== Small molecules detected in ground turkey (Meleagris gallopavo) raised without antibiotics, by LC-MS/MS ==

Commercial ground turkey from birds raised without antibiotics was extracted in ethanol and analysed by reversed-phase liquid chromatography with positive-mode tandem mass spectrometry. Compounds were named by library matching of fragment spectra. The wider study compared meats with and without added tetracycline.

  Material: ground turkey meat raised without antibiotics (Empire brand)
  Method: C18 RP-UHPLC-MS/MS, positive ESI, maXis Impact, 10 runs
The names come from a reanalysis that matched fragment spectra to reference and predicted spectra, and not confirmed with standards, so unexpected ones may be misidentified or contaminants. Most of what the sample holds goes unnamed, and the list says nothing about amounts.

Anserine: seen in 10 of 10 runs; Tryptophan: seen in 10 of 10 runs; Tyrosine: seen in 10 of 10 runs; Carnosine: seen in 9 of 10 runs; 3-Methylhistidine: seen in 5 of 10 runs; Kynurenic acid: seen in 3 of 10 runs; Riboflavin: seen in 3 of 10 runs; Indolelactic acid: seen in 2 of 10 runs; Nicotinamide: seen in 2 of 10 runs; Pantothenic acid: seen in 2 of 10 runs.

Anserine, carnosine and 3-methylhistidine are markers of skeletal muscle, and several B vitamins (riboflavin, nicotinamide, pantothenic acid) are also detected.